V5H0H2 (Putative grp-3 322 glycine rich family) in Ixodes ricinus

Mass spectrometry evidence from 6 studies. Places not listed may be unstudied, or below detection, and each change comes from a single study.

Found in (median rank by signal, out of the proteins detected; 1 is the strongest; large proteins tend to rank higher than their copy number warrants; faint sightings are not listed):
- midgut	#44 of 810 (4 studies, 22 to 52)
- hemocytes	#59 of 220 (1 study)
- eggs	#88 of 210 (1 study)

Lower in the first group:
- fully fed vs unfed, in midgut of Ixodes ricinus nymphs: 2x (n=3)